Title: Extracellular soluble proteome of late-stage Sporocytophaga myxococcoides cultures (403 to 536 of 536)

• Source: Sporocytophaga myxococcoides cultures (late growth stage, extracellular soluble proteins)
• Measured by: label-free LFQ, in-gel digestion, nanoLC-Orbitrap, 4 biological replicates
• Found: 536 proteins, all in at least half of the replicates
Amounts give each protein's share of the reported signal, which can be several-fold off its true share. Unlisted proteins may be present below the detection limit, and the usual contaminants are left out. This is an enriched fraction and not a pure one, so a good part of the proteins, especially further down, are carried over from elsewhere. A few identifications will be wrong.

MYP_260 (HTH cro/C1-type domain-containing protein): 140 ppm; MYP_4552 (Thioredoxin-like protein): 140 ppm; MYP_1918 (Branched-chain amino acid ABC transporter periplasmic protein): 140 ppm; MYP_2042 (oxoglutarate dehydrogenase (succinyl-transferring)): 140 ppm; rplO (Large ribosomal subunit protein uL15): 140 ppm; trpB (Tryptophan synthase beta chain): 130 ppm; rpsH (Small ribosomal subunit protein uS8): 130 ppm; ffh (Signal recognition particle protein): 130 ppm; MYP_2335 (Chromosome partitioning protein ParB): 130 ppm; bipA (Large ribosomal subunit assembly factor BipA): 130 ppm; MYP_620 (SCP domain-containing protein): 130 ppm; MYP_2233 (Methylenetetrahydrofolate reductase): 130 ppm; MYP_3507 (Uncharacterized protein): 120 ppm; MYP_2026 (Cyclohex-1-ene-1-carbonyl-CoA dehydrogenase): 120 ppm.
MYP_562 (Outer membrane efflux protein): 120 ppm; pyrF (Orotidine 5'-phosphate decarboxylase): 120 ppm; MYP_2253 (Phosphoglucomutase): 120 ppm; MYP_2141 (Fis family transcriptional regulator): 120 ppm; MYP_4751 (Molybdopterin oxidoreductase): 110 ppm; MYP_3522 (DNA topoisomerase (ATP-hydrolyzing)): 110 ppm; MYP_192 (Tryptophan halogenase): 110 ppm; MYP_4452 (Uncharacterized protein): 110 ppm; MYP_1241 (Dehydrogenase): 110 ppm; rplL (Large ribosomal subunit protein bL12): 110 ppm; MYP_3820 (Uncharacterized protein): 110 ppm; MYP_2894 (DUF5777 domain-containing protein): 110 ppm; MYP_1957 (Peroxiredoxin osmC): 110 ppm; MYP_4540 (mannose-1-phosphate guanylyltransferase): 110 ppm.
MYP_1093 (Enoyl-CoA hydratase): 100 ppm; MYP_3723 (Ferritin): 100 ppm; MYP_4680 (Uncharacterized protein): 100 ppm; MYP_2248 (Peptidase M20 dimerisation domain-containing protein): 100 ppm; MYP_1189 (Uracil phosphoribosyltransferase): 100 ppm; MYP_763 (NTE family protein rssA): 100 ppm; valS (Valine--tRNA ligase): 100 ppm; MYP_4499 (MerR family transcriptional regulator): 100 ppm; MYP_2320 (Leucine-binding protein domain-containing protein): 100 ppm; pyrE (Orotate phosphoribosyltransferase): 99 ppm; MYP_922 (Cation eflux protein): 98 ppm; MYP_2922 (Putative thioesterase): 95 ppm; MYP_221 (Carbon-nitrogen hydrolase): 94 ppm; MYP_2214 (Gliding motility protein): 94 ppm.
MYP_3525 (DNA topoisomerase IV subunit A): 92 ppm; MYP_4820 (Ribosomal subunit interface protein): 91 ppm; MYP_3796 (alanine dehydrogenase): 91 ppm; pnp (Polyribonucleotide nucleotidyltransferase): 89 ppm; MYP_458 (Endoglucanase): 87 ppm; MYP_4013 (TIGR00266 family protein): 86 ppm; MYP_1577 (Band 7 domain-containing protein): 85 ppm; kynU (Kynureninase): 84 ppm; MYP_2212 (Beta sliding clamp): 83 ppm; leuD (3-isopropylmalate dehydratase small subunit): 81 ppm; MYP_3067 (Glycoside hydrolase): 80 ppm; MYP_621 (DNA polymerase III subunit epsilon): 79 ppm; MYP_4757 (Type 9 secretion system plug protein N-terminal domain-containing protein): 78 ppm; MYP_4748 (Quinol:cytochrome C oxidoreductase): 77 ppm.
MYP_3700 (Redox protein, regulator of disulfide bond formation): 76 ppm; MYP_3521 (Uncharacterized protein): 74 ppm; MYP_38 (D-alpha,beta-D-heptose 7-phosphate 1-kinase): 73 ppm; MYP_1603 (DoxX family protein): 72 ppm; MYP_1521 (TonB-dependent receptor): 71 ppm; thrB (Homoserine kinase): 70 ppm; MYP_3616 (Beta-mannosidase B): 69 ppm; rpsS (Small ribosomal subunit protein uS19): 69 ppm; MYP_535 (Porin): 68 ppm; MYP_2502 (OmpA-like domain-containing protein): 68 ppm; MYP_1908 (Aldo/keto reductase): 67 ppm; MYP_4943 (Outer membrane protein beta-barrel domain-containing protein): 67 ppm; MYP_4042 (Manganese ABC transporter ATP-binding protein): 67 ppm; MYP_3701 (Sulfite reductase (NADPH)): 66 ppm.
MYP_4658 (Glycogen debranching enzyme): 65 ppm; MYP_3667 (Uncharacterized protein): 64 ppm; MYP_4321 (Polysaccharide export periplasmic protein): 63 ppm; MYP_108 (Two-component response regulator): 63 ppm; MYP_4183 (DUF4230 domain-containing protein): 62 ppm; MYP_919 (histidine kinase): 60 ppm; MYP_13 (Zinc metalloprotease): 59 ppm; MYP_940 (Glycosyltransferase): 58 ppm; MYP_1955 (Molecular chaperone Skp): 56 ppm; MYP_2331 (FOG protein containing PKD repeat): 56 ppm; MYP_1671 (DUF4380 domain-containing protein): 56 ppm; MYP_3959 (Dehydrogenase): 56 ppm; MYP_2306 (Heat shock and oxidative stress RNA polymerase sigma-E factor): 54 ppm; MYP_2066 (Arylsulfatase): 54 ppm.
MYP_2461 (Uncharacterized protein): 53 ppm; MYP_95 (Pseudouridylate synthase): 53 ppm; MYP_4685 (1,4-alpha-glucan branching enzyme): 51 ppm; MYP_14 (LysM domain-containing protein): 51 ppm; MYP_4195 (Enoyl-[acyl-carrier-protein] reductase [NADH]): 49 ppm; polA (DNA polymerase I): 48 ppm; MYP_4521 (ribonucleoside-diphosphate reductase): 48 ppm; MYP_484 (Histidine kinase): 47 ppm; MYP_2334 (Chromosome partitioning protein ParA): 47 ppm; MYP_2629 (KWG repeat-containing protein): 45 ppm; MYP_1057 (DUF72 domain-containing protein): 45 ppm; MYP_2236 (Methionine synthase): 44 ppm; glmS (Glutamine--fructose-6-phosphate aminotransferase [isomerizing]): 44 ppm; MYP_4152 (ABC transporter): 44 ppm.
lysA (Diaminopimelate decarboxylase): 43 ppm; MYP_2646 (DUF349 domain-containing protein): 42 ppm; MYP_2020 (Phosphate ABC transporter ATP-binding protein): 42 ppm; MYP_240 (Uncharacterized protein): 42 ppm; MYP_2238 (Phosphatase GppA): 42 ppm; rplU (Large ribosomal subunit protein bL21): 41 ppm; gltX (Glutamate--tRNA ligase): 40 ppm; MYP_3998 (Histidine kinase hamp region domain protein): 40 ppm; MYP_3903 (Decarboxylase): 37 ppm; MYP_3794 (Chemotaxis protein CheY): 37 ppm; MYP_4136 (Uncharacterized protein): 37 ppm; MYP_4265 (Beta-ACP synthase): 36 ppm; MYP_4777 (Mucoidy inhibitor MuiA family protein): 36 ppm; MYP_1226 (Amidohydrolase): 36 ppm.
proC (Pyrroline-5-carboxylate reductase): 35 ppm; MYP_4528 (ABC transporter ATP-binding protein): 35 ppm; MYP_547 (IMP dehydrogenase): 33 ppm; MYP_1441 (3-dehydroquinate synthase): 33 ppm; MYP_101 (Xaa-Pro aminopeptidase): 33 ppm; cas9 (CRISPR-associated endonuclease Cas9): 32 ppm; MYP_3388 (Uncharacterized protein): 31 ppm; MYP_1555 (Outer membrane protein): 31 ppm; MYP_2228 (Aminopeptidase N): 31 ppm; ileS (Isoleucine--tRNA ligase): 31 ppm; MYP_2729 (DUF1800 domain-containing protein): 30 ppm; MYP_1753 (Retaining beta-glycosidase): 30 ppm; MYP_1245 (sulfate adenylyltransferase): 28 ppm; rpmB (Large ribosomal subunit protein bL28): 28 ppm.
MYP_578 (Flavoprotein): 27 ppm; MYP_1552 (Glyceraldehyde-3-phosphate dehydrogenase): 25 ppm; MYP_3932 (ABC transporter ATP-binding protein): 24 ppm; MYP_3558 (IraD/Gp25-like domain-containing protein): 24 ppm; MYP_964 (Peptidase M28 domain-containing protein): 24 ppm; rpmC (Large ribosomal subunit protein uL29): 23 ppm; MYP_1783 (Anthranilate synthase component 1): 15 ppm; rpmE2 (Large ribosomal subunit protein bL31B): 13 ppm.